Protein content of cerebellar synaptosomes from 14-day-old wild-type mice [1-209 of 2091]

Synaptosomes, which are pinched-off nerve terminals that keep their membranes, vesicles and mitochondria, were purified from the cerebellum of wild-type mice at postnatal day 14 using sucrose density centrifugation. At this age the cerebellum is still developing, and inhibitory synapses are still forming. Proteins were quantified by label-free mass spectrometry.

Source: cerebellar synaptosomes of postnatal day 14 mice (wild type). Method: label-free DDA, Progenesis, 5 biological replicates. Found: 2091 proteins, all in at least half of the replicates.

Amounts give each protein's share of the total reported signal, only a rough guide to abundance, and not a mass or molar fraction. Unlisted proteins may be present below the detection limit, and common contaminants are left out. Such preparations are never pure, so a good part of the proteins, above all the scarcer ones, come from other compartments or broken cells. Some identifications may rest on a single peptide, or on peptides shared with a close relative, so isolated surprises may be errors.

| rank | symbol | protein id | description | abundance (ppm) | annotated in |
| --- | --- | --- | --- | --- | --- |
| 1 | Actb | P60710 | Actin, cytoplasmic 1 | 96000 | cytoplasm and cytoskeleton |
| 2 | Atp5f1b | P56480 | ATP synthase F(1) complex catalytic subunit beta, mitochondrial | 22000 | mitochondrion |
| 3 | Ckb | Q04447 | Creatine kinase B-type | 19000 | cytoplasm and cytosol |
| 4 | Atp5f1a | Q03265 | ATP synthase F(1) complex subunit alpha, mitochondrial | 18000 | mitochondrion and cell membrane |
| 5 | Dpysl2 | O08553 | Dihydropyrimidinase-related protein 2 | 16000 | cytoplasm and cytosol |
| 6 | Mdh2 | P08249 | Malate dehydrogenase, mitochondrial | 14000 | mitochondrion |
| 7 | Ppia | P17742 | Peptidyl-prolyl cis-trans isomerase A | 13000 | cytoplasm and secreted |
| 8 | Gapdh | P16858 | Glyceraldehyde-3-phosphate dehydrogenase | 13000 | cytoplasm and cytosol |
| 9 | Fabp7 | P51880 | Fatty acid-binding protein, brain | 10000 | cytoplasm |
| 10 | Ywhae | P62259 | 14-3-3 protein epsilon | 9900 | nucleus and cytoplasm |
| 11 | P62204 | P62204 |  | 9600 |  |
| 12 | Hspa8 | P63017 | Heat shock cognate 71 kDa protein | 9400 | cytoplasm and melanosome |
| 13 | Tubb2b | Q9CWF2 | Tubulin beta-2B chain | 8900 | cytoplasm and cytoskeleton |
| 14 | Cltc | Q68FD5 | Clathrin heavy chain 1 | 8200 | cytoplasmic vesicle membrane and membrane |
| 15 | Sptan1 | P16546 | Spectrin alpha chain, non-erythrocytic 1 | 7500 | cytoplasm and cytoskeleton |
| 16 | Aco2 | Q99KI0 | Aconitate hydratase, mitochondrial | 7500 | mitochondrion |
| 17 | Vdac1 | Q60932 | Non-selective voltage-gated ion channel VDAC1 | 7500 | mitochondrion and cell membrane |
| 18 | Atp1a3 | Q6PIC6 | Sodium/potassium-transporting ATPase subunit alpha-3 | 7500 | cell membrane |
| 19 | Glud1 | P26443 | Glutamate dehydrogenase 1, mitochondrial | 7300 | mitochondrion and endoplasmic reticulum |
| 20 | Aldoa | P05064 | Fructose-bisphosphate aldolase A | 6800 | cytoplasm and myofibril |
| 21 | Sptbn1 | Q62261 | Spectrin beta chain, non-erythrocytic 1 | 6600 | cytoplasm and cytoskeleton |
| 22 | Snap25 | P60879 | Synaptosomal-associated protein 25 | 6000 | cytoplasm and perinuclear region |
| 23 | Dbi | P31786 | Acyl-CoA-binding protein | 5900 | endoplasmic reticulum and Golgi |
| 24 | Hsp90ab1 | P11499 | Heat shock protein HSP 90-beta | 5800 | cytoplasm and melanosome |
| 25 | Uqcrc1 | Q9CZ13 | Cytochrome b-c1 complex subunit 1, mitochondrial | 5500 | mitochondrion |
| 26 | Eno1 | P17182 | Alpha-enolase | 5200 | cytoplasm and cell membrane |
| 27 | Map1b | P14873 | Microtubule-associated protein 1B | 5200 | cytoplasm and cytoskeleton |
| 28 | Stxbp1 | O08599 | Syntaxin-binding protein 1 | 5200 | cytoplasm and cytosol |
| 29 | Itpr1 | P11881 | Inositol 1,4,5-trisphosphate-gated calcium channel ITPR1 | 5100 | endoplasmic reticulum and cytoplasmic vesicle |
| 30 | Hspa5 | P20029 | Endoplasmic reticulum chaperone BiP | 5100 | endoplasmic reticulum and melanosome |
| 31 | Tubb5 | P99024 | Tubulin beta-5 chain | 5100 | cytoplasm and cytoskeleton |
| 32 | Tubb2a | Q7TMM9 | Tubulin beta-2A chain | 4900 | cytoplasm and cytoskeleton |
| 33 | Dync1h1 | Q9JHU4 | Cytoplasmic dynein 1 heavy chain 1 | 4800 | cytoplasm and cytoskeleton |
| 34 | Atp1a1 | Q8VDN2 | Sodium/potassium-transporting ATPase subunit alpha-1 | 4800 | cell membrane and basolateral cell membrane |
| 35 | Atp1b1 | P14094 | Sodium/potassium-transporting ATPase subunit beta-1 | 4700 | cell membrane and apical cell membrane |
| 36 | Cntn1 | P12960 | Contactin-1 | 4700 | cell membrane |
| 37 | Cox4i1 | P19783 | Cytochrome c oxidase subunit 4 isoform 1, mitochondrial | 4600 | mitochondrion |
| 38 | Pkm | P52480 | Pyruvate kinase PKM | 4400 | cytoplasm and nucleus |
| 39 | Basp1 | Q91XV3 | Brain acid soluble protein 1 | 4300 | cell membrane and cell projection |
| 40 | Hspd1 | P63038 | 60 kDa heat shock protein, mitochondrial | 4300 | mitochondrion |
| 41 | Ywhaz | P63101 | 14-3-3 protein zeta/delta | 4100 | cytoplasm and melanosome |
| 42 | Uqcrc2 | Q9DB77 | Cytochrome b-c1 complex subunit 2, mitochondrial | 4000 | mitochondrion |
| 43 | Aldoc | P05063 | Fructose-bisphosphate aldolase C | 4000 |  |
| 44 | Ncam1 | P13595 | Neural cell adhesion molecule 1 | 4000 | cell membrane |
| 45 | Vdac2 | Q60930 | Non-selective voltage-gated ion channel VDAC2 | 4000 | mitochondrion and membrane |
| 46 | Atp1a2 | Q6PIE5 | Sodium/potassium-transporting ATPase subunit alpha-2 | 4000 | membrane and cell membrane |
| 47 | Hsp90aa1 | P07901 | Heat shock protein HSP 90-alpha | 3900 | nucleus and cytoplasm |
| 48 | Syn1 | O88935 | Synapsin-1 | 3700 | synapse and Golgi |
| 49 | Pebp1 | P70296 | Phosphatidylethanolamine-binding protein 1 | 3700 | cytoplasm |
| 50 | Eef1a1 | P10126 | Elongation factor 1-alpha 1 | 3600 | cytoplasm and nucleus |
| 51 | Dpysl3 | Q62188 | Dihydropyrimidinase-related protein 3 | 3500 | cytoplasm and cell projection |
| 52 | Tpi1 | P17751 | Triosephosphate isomerase | 3400 | cytoplasm |
| 53 | Pgam1 | Q9DBJ1 | Phosphoglycerate mutase 1 | 3300 |  |
| 54 | Fasn | P19096 | Fatty acid synthase | 3300 | cytoplasm and melanosome |
| 55 | Rtn4 | Q99P72 | Reticulon-4 | 3300 | endoplasmic reticulum and cell membrane |
| 56 | Uchl1 | Q9R0P9 | Ubiquitin carboxyl-terminal hydrolase isozyme L1 | 3200 | cytoplasm and endoplasmic reticulum |
| 57 | Hspa9 | P38647 | Stress-70 protein, mitochondrial | 3200 | mitochondrion and nucleus |
| 58 | Mbp | P04370 | Myelin basic protein | 3200 | myelin membrane and cytoplasm |
| 59 | Atp2b2 | Q9R0K7 | Plasma membrane calcium-transporting ATPase 2 | 3200 | cell membrane and apical cell membrane |
| 60 | Pgk1 | P09411 | Phosphoglycerate kinase 1 | 3100 | cytoplasm and cytosol |
| 61 | Atp2a2 | O55143 | Sarcoplasmic/endoplasmic reticulum calcium ATPase 2 | 3000 | endoplasmic reticulum and sarcoplasmic reticulum membrane |
| 62 | Got2 | P05202 | Aspartate aminotransferase, mitochondrial | 3000 | mitochondrion and cell membrane |
| 63 | Tubb3 | Q9ERD7 | Tubulin beta-3 chain | 3000 | cytoplasm and cytoskeleton |
| 64 | Rab3a | P63011 | Ras-related protein Rab-3A | 3000 | cytoplasm and cytosol |
| 65 | Nsf | P46460 | Vesicle-fusing ATPase | 3000 | cytoplasm |
| 66 | Uba1 | Q02053 | Ubiquitin-like modifier-activating enzyme 1 | 2900 | cytoplasm and mitochondrion |
| 67 | Atp5pd | Q9DCX2 | ATP synthase peripheral stalk subunit d, mitochondrial | 2900 | mitochondrion |
| 68 | Slc1a3 | P56564 | Excitatory amino acid transporter 1 | 2800 | cell membrane |
| 69 | Acat1 | Q8QZT1 | Acetyl-CoA acetyltransferase, mitochondrial | 2800 | mitochondrion |
| 70 | Ddah2 | Q99LD8 | Putative hydrolase DDAH2 | 2700 | cytoplasm and mitochondrion |
| 71 | Atp6v1b2 | P62814 | V-type proton ATPase subunit B, brain isoform | 2700 | apical cell membrane and melanosome |
| 72 | Stx1b | P61264 | Syntaxin-1B | 2700 | membrane |
| 73 | Cyc1 | Q9D0M3 | Cytochrome c1, heme protein, mitochondrial | 2700 | mitochondrion |
| 74 | Ywhag | P61982 | 14-3-3 protein gamma | 2700 | cytoplasm and cytosol |
| 75 | Cox5a | P12787 | Cytochrome c oxidase subunit 5A, mitochondrial | 2700 | mitochondrion |
| 76 | Slc25a3 | Q8VEM8 | Solute carrier family 25 member 3 | 2700 | mitochondrion |
| 77 | Mapt | P10637 | Microtubule-associated protein tau | 2600 | cytoplasm and cytosol |
| 78 | Ina | P46660 | Alpha-internexin | 2600 |  |
| 79 | Pdhb | Q9D051 | Pyruvate dehydrogenase E1 component subunit beta, mitochondrial | 2500 | mitochondrion |
| 80 | Sdha | Q8K2B3 | Succinate dehydrogenase [ubiquinone] flavoprotein subunit, mitochondrial | 2500 | mitochondrion |
| 81 | Prdx2 | Q61171 | Peroxiredoxin-2 | 2500 | cytoplasm |
| 82 | Immt | Q8CAQ8 | MICOS complex subunit Mic60 | 2500 | mitochondrion |
| 83 | Oxct1 | Q9D0K2 | Succinyl-CoA:3-ketoacid coenzyme A transferase 1, mitochondrial | 2500 | mitochondrion |
| 84 | Ank2 | Q8C8R3 | Ankyrin-2 | 2400 | cytoplasm and cytoskeleton |
| 85 | Cnp | P16330 | 2',3'-cyclic-nucleotide 3'-phosphodiesterase | 2400 | membrane and melanosome |
| 86 | Pdia3 | P27773 | Protein disulfide-isomerase A3 | 2400 | endoplasmic reticulum and melanosome |
| 87 | Crmp1 | P97427 | Dihydropyrimidinase-related protein 1 | 2400 | cytoplasm and cytoskeleton |
| 88 | Cs | Q9CZU6 | Citrate synthase, mitochondrial | 2300 | mitochondrion |
| 89 | Gnao1 | P18872 | Guanine nucleotide-binding protein G(o) subunit alpha | 2300 | cell membrane and membrane |
| 90 | Gnb1 | P62874 | Guanine nucleotide-binding protein G(I)/G(S)/G(T) subunit beta-1 | 2300 |  |
| 91 | Vim | P20152 | Vimentin | 2300 | cytoplasm and cytoskeleton |
| 92 | Ckmt1 | P30275 | Creatine kinase U-type, mitochondrial | 2300 | mitochondrion |
| 93 | Gdi1 | P50396 | Rab GDP dissociation inhibitor alpha | 2200 | cytoplasm and Golgi |
| 94 | Atp1b2 | P14231 | Sodium/potassium-transporting ATPase subunit beta-2 | 2100 | cell membrane |
| 95 | Marcks | P26645 | Myristoylated alanine-rich C-kinase substrate | 2100 | cell membrane and cytoplasm |
| 96 | Cntn2 | Q61330 | Contactin-2 | 2000 | cell membrane |
| 97 | Pc | Q05920 | Pyruvate carboxylase, mitochondrial | 2000 | mitochondrion |
| 98 | Ppp2r1a | Q76MZ3 | Serine/threonine-protein phosphatase 2A 65 kDa regulatory subunit A alpha isoform | 2000 | cytoplasm and nucleus |
| 99 | Canx | P35564 | Calnexin | 1900 | endoplasmic reticulum and mitochondrion |
| 100 | Myh10 | Q61879 | Myosin-10 | 1900 | cell projection and lamellipodium |
| 101 | Slc25a4 | P48962 | ADP/ATP translocase 1 | 1900 | mitochondrion and membrane |
| 102 | Vcp | Q01853 | Transitional endoplasmic reticulum ATPase | 1900 | cytoplasm and cytosol |
| 103 | Atp6v0a1 | Q9Z1G4 | V-type proton ATPase 116 kDa subunit a 1 | 1800 | cytoplasmic vesicle and clathrin-coated vesicle membrane |
| 104 | Tkt | P40142 | Transketolase | 1800 |  |
| 105 | Ndufs1 | Q91VD9 | NADH-ubiquinone oxidoreductase 75 kDa subunit, mitochondrial | 1800 | mitochondrion |
| 106 | Idh3a | Q9D6R2 | Isocitrate dehydrogenase [NAD] subunit alpha, mitochondrial | 1800 | mitochondrion |
| 107 | Rps27a | P62983 | Ubiquitin-ribosomal protein eS31 fusion protein | 1800 | cytoplasm and nucleus |
| 108 | Atp5po | Q9DB20 | ATP synthase peripheral stalk subunit OSCP, mitochondrial | 1700 | mitochondrion |
| 109 | Glul | P15105 | Glutamine synthetase | 1700 | cytoplasm and cytosol |
| 110 | Aldh1l1 | Q8R0Y6 | Cytosolic 10-formyltetrahydrofolate dehydrogenase | 1700 | cytoplasm and cytosol |
| 111 | Marcksl1 | P28667 | MARCKS-related protein | 1700 | cytoplasm and cytoskeleton |
| 112 | Srcin1 | Q9QWI6 | SRC kinase signaling inhibitor 1 | 1600 | cytoplasm and cytoskeleton |
| 113 | Gnb2 | P62880 | Guanine nucleotide-binding protein G(I)/G(S)/G(T) subunit beta-2 | 1600 | cytoplasm and perinuclear region |
| 114 | Cycs | P62897 | Cytochrome c, somatic | 1600 | mitochondrion |
| 115 | Arhgdia | Q99PT1 | Rho GDP-dissociation inhibitor 1 | 1600 | cytoplasm |
| 116 | Sncb | Q91ZZ3 | Beta-synuclein | 1600 | cytoplasm |
| 117 | Macf1 | Q9QXZ0 | Microtubule-actin cross-linking factor 1, isoforms 1/2/3/4 | 1600 | cytoplasm and cytoskeleton |
| 118 | Rab2a | P53994 | Ras-related protein Rab-2A | 1600 | endoplasmic reticulum and melanosome |
| 119 | Atp5pb | Q9CQQ7 | ATP synthase peripheral stalk subunit b, mitochondrial | 1500 | mitochondrion |
| 120 | Dpysl5 | Q9EQF6 | Dihydropyrimidinase-related protein 5 | 1500 | cytoplasm |
| 121 | Atp5me | Q06185 | ATP synthase F(0) complex subunit e, mitochondrial | 1500 | mitochondrion |
| 122 | Atp5pf | P97450 | ATP synthase peripheral stalk subunit F6, mitochondrial | 1500 | mitochondrion |
| 123 | Ywhah | P68510 | 14-3-3 protein eta | 1500 | cytoplasm |
| 124 | Ndufv2 | Q9D6J6 | NADH dehydrogenase [ubiquinone] flavoprotein 2, mitochondrial | 1500 | mitochondrion |
| 125 | Eef2 | P58252 | Elongation factor 2 | 1500 | cytoplasm and nucleus |
| 126 | Atp6v1a | P50516 | V-type proton ATPase catalytic subunit A | 1500 | cytoplasm and cytosol |
| 127 | Map2 | P20357 | Microtubule-associated protein 2 | 1500 | cytoplasm and cytoskeleton |
| 128 | Ogdh | Q60597 | 2-oxoglutarate dehydrogenase complex component E1 | 1500 | mitochondrion and nucleus |
| 129 | Pygb | Q8CI94 | Glycogen phosphorylase, brain form | 1500 |  |
| 130 | Syn2 | Q64332 | Synapsin-2 | 1400 | synapse |
| 131 | Ywhaq | P68254 | 14-3-3 protein theta | 1400 | cytoplasm |
| 132 | Fkbp1a | P26883 | Peptidyl-prolyl cis-trans isomerase FKBP1A | 1400 | cytoplasm and cytosol |
| 133 | Hsp90b1 | P08113 | Endoplasmin | 1400 | endoplasmic reticulum and sarcoplasmic reticulum lumen |
| 134 | L1cam | P11627 | Neural cell adhesion molecule L1 | 1400 | cell membrane and cell projection |
| 135 | Hspe1 | Q64433 | 10 kDa heat shock protein, mitochondrial | 1400 | mitochondrion |
| 136 | Tubb4a | Q9D6F9 | Tubulin beta-4A chain | 1300 | cytoplasm and cytoskeleton |
| 137 | Gnaq | P21279 | Guanine nucleotide-binding protein G(q) subunit alpha | 1300 | cell membrane and Golgi |
| 138 | Cadm3 | Q99N28 | Cell adhesion molecule 3 | 1300 | cell membrane and cell junction |
| 139 | Map1a | Q9QYR6 | Microtubule-associated protein 1A | 1300 | cytoplasm and cytoskeleton |
| 140 | Atp5f1d | Q9D3D9 | ATP synthase F(1) complex subunit delta, mitochondrial | 1300 | mitochondrion |
| 141 | Mapre1 | Q61166 | Microtubule-associated protein RP/EB family member 1 | 1300 | cytoplasm and cytoskeleton |
| 142 | Dld | O08749 | Dihydrolipoyl dehydrogenase, mitochondrial | 1300 | mitochondrion and nucleus |
| 143 | Phb2 | O35129 | Prohibitin-2 | 1300 | mitochondrion and cytoplasm |
| 144 | Fabp5 | Q05816 | Fatty acid-binding protein 5 | 1300 | cytoplasm and nucleus |
| 145 | Map6 | Q7TSJ2 | Microtubule-associated protein 6 | 1300 | cytoplasm and cytoskeleton |
| 146 | Abat | P61922 | 4-aminobutyrate aminotransferase, mitochondrial | 1300 | mitochondrion |
| 147 | Dnm1 | P39053 | Dynamin-1 | 1300 | cell membrane and membrane |
| 148 | Hk1 | P17710 | Hexokinase-1 | 1200 | mitochondrion and cytoplasm |
| 149 | Atp2b1 | G5E829 | Plasma membrane calcium-transporting ATPase 1 | 1200 | cell membrane and basolateral cell membrane |
| 150 | Gpm6a | P35802 | Neuronal membrane glycoprotein M6-a | 1200 | cell membrane and cell projection |
| 151 | Dpysl4 | O35098 | Dihydropyrimidinase-related protein 4 | 1200 | cytoplasm |
| 152 | Bsg | P18572 | Basigin | 1200 | cell membrane and photoreceptor inner segment |
| 153 | Add1 | Q9QYC0 | Alpha-adducin | 1200 | cytoplasm and cytoskeleton |
| 154 | Pafah1b1 | P63005 | Platelet-activating factor acetylhydrolase IB subunit beta | 1200 | cytoplasm and cytoskeleton |
| 155 | Pfn2 | Q9JJV2 | Profilin-2 | 1200 | cytoplasm and cytoskeleton |
| 156 | Ndufb4 | Q9CQC7 | NADH dehydrogenase [ubiquinone] 1 beta subcomplex subunit 4 | 1100 | mitochondrion |
| 157 | Echs1 | Q8BH95 | Enoyl-CoA hydratase, mitochondrial | 1100 | mitochondrion |
| 158 | Ldhb | P16125 | L-lactate dehydrogenase B chain | 1100 | cytoplasm and mitochondrion |
| 159 | Phgdh | Q61753 | D-3-phosphoglycerate dehydrogenase | 1100 |  |
| 160 | Eno2 | P17183 | Gamma-enolase | 1100 | cytoplasm and cell membrane |
| 161 | Sod1 | P08228 | Superoxide dismutase [Cu-Zn] | 1100 | cytoplasm and nucleus |
| 162 | Epb41l3 | Q9WV92 | Band 4.1-like protein 3 | 1100 | cytoplasm and cytoskeleton |
| 163 | Etfb | Q9DCW4 | Electron transfer flavoprotein subunit beta | 1100 | mitochondrion |
| 164 | Ppp3ca | P63328 | Protein phosphatase 3 catalytic subunit alpha | 1100 | cytoplasm and cell membrane |
| 165 | Septin7 | O55131 | Septin-7 | 1100 | cytoplasm and chromosome |
| 166 | Map4 | P27546 | Microtubule-associated protein 4 | 1100 | cytoplasm and cytoskeleton |
| 167 | Tubb4b | P68372 | Tubulin beta-4B chain | 1100 | cytoplasm and cytoskeleton |
| 168 | Calr | P14211 | Calreticulin | 1100 | endoplasmic reticulum and cytoplasm |
| 169 | Ndufs2 | Q91WD5 | NADH dehydrogenase [ubiquinone] iron-sulfur protein 2, mitochondrial | 1000 | mitochondrion |
| 170 | Tufm | Q8BFR5 | Elongation factor Tu, mitochondrial | 1000 | mitochondrion |
| 171 | Pdha1 | P35486 | Pyruvate dehydrogenase E1 component subunit alpha, somatic form, mitochondrial | 1000 | mitochondrion |
| 172 | Scamp1 | Q8K021 | Secretory carrier-associated membrane protein 1 | 1000 | Golgi and recycling endosome membrane |
| 173 | Cisd1 | Q91WS0 | CDGSH iron-sulfur domain-containing protein 1 | 1000 | mitochondrion |
| 174 | Vdac3 | Q60931 | Non-selective voltage-gated ion channel VDAC3 | 1000 | mitochondrion and membrane |
| 175 | Rac1 | P63001 | Ras-related C3 botulinum toxin substrate 1 | 1000 | cell membrane and melanosome |
| 176 | Bsn | O88737 | Protein bassoon | 1000 | cytoplasm and presynaptic active zone |
| 177 | Mdh1 | P14152 | Malate dehydrogenase, cytoplasmic | 990 | cytoplasm and cytosol |
| 178 | Cfl1 | P18760 | Cofilin-1 | 990 | nucleus and cytoplasm |
| 179 | Park7 | Q99LX0 | Parkinson disease protein 7 homolog | 980 | cell membrane and cytoplasm |
| 180 | Vat1 | Q62465 | Synaptic vesicle membrane protein VAT-1 homolog | 970 | cytoplasm and mitochondrion |
| 181 | Rab11a | P62492 | Ras-related protein Rab-11A | 960 | cell membrane and endosome membrane |
| 182 | Kctd12 | Q6WVG3 | BTB/POZ domain-containing protein KCTD12 | 960 | presynaptic cell membrane and postsynaptic cell membrane |
| 183 | Prdx5 | P99029 | Peroxiredoxin-5, mitochondrial | 950 | mitochondrion and cytoplasm |
| 184 | Ntm | Q99PJ0 | Neurotrimin | 950 | cell membrane |
| 185 | Sh3gl2 | Q62420 | Endophilin-A1 | 940 | cytoplasm and membrane |
| 186 | Rtn1 | Q8K0T0 | Reticulon-1 | 930 | endoplasmic reticulum and Golgi |
| 187 | Grid2 | Q61625 | Glutamate receptor ionotropic, delta-2 | 930 | postsynaptic cell membrane |
| 188 | Gstp1 | P19157 | Glutathione S-transferase P 1 | 930 | cytoplasm and mitochondrion |
| 189 | Sucla2 | Q9Z2I9 | Succinate--CoA ligase [ADP-forming] subunit beta, mitochondrial | 920 | mitochondrion |
| 190 | Slc4a4 | O88343 | Electrogenic sodium bicarbonate cotransporter 1 | 920 | basolateral cell membrane and cell membrane |
| 191 | Phb1 | P67778 | Prohibitin 1 | 910 | mitochondrion and nucleus |
| 192 | Dlst | Q9D2G2 | Dihydrolipoyllysine-residue succinyltransferase component of 2-oxoglutarate dehydrogenase complex, mitochondrial | 910 | mitochondrion and nucleus |
| 193 | Slc25a12 | Q8BH59 | Electrogenic aspartate/glutamate antiporter SLC25A12, mitochondrial | 910 | mitochondrion |
| 194 | Gprin1 | Q3UNH4 | G protein-regulated inducer of neurite outgrowth 1 | 910 | cell membrane and cell projection |
| 195 | Slc1a2 | P43006 | Excitatory amino acid transporter 2 | 910 | cell membrane |
| 196 | Atp6v0d1 | P51863 | V-type proton ATPase subunit d 1 | 900 | membrane and lysosome |
| 197 | Cat | P24270 | Catalase | 900 | peroxisome |
| 198 | Cct2 | P80314 | T-complex protein 1 subunit beta | 900 | cytoplasm |
| 199 | Rph3a | P47708 | Rabphilin-3A | 900 | cytoplasmic vesicle and secretory vesicle |
| 200 | Usp5 | P56399 | Ubiquitin carboxyl-terminal hydrolase 5 | 890 | cytoplasm and stress granule |
| 201 | Hspa4 | Q61316 | Heat shock 70 kDa protein 4 | 890 | cytoplasm |
| 202 | Pclo | Q9QYX7 | Protein piccolo | 880 | presynaptic active zone |
| 203 | Fh | P97807 | Fumarate hydratase, mitochondrial | 880 | mitochondrion and cytoplasm |
| 204 | Lsamp | Q8BLK3 | Limbic system-associated membrane protein | 880 | cell membrane |
| 205 | Atp5mg | Q9CPQ8 | ATP synthase F(0) complex subunit g, mitochondrial | 870 | mitochondrion |
| 206 | Dbn1 | Q9QXS6 | Drebrin | 870 | cytoplasm and cell projection |
| 207 | Fat2 | Q5F226 | Protocadherin Fat 2 | 860 | cell membrane and cell junction |
| 208 | Atp5mk | Q78IK2 | ATP synthase F(0) complex subunit k, mitochondrial | 860 | mitochondrion |
| 209 | Stip1 | Q60864 | Stress-induced-phosphoprotein 1 | 860 | cytoplasm and nucleus |

Cytoskeletal, glycolytic and mitochondrial energy proteins dominate the top of the list, alongside presynaptic machinery such as SNAP25, Munc18-1 (Stxbp1) and synapsin-1, which fits a preparation of nerve terminals carrying their own mitochondria. The IP3 receptor ITPR1, which is abundant in Purkinje cells, ranks high. Brain fatty acid-binding protein (Fabp7), typical of Bergmann glia and immature cerebellum, is also high, so the fraction is not purely neuronal.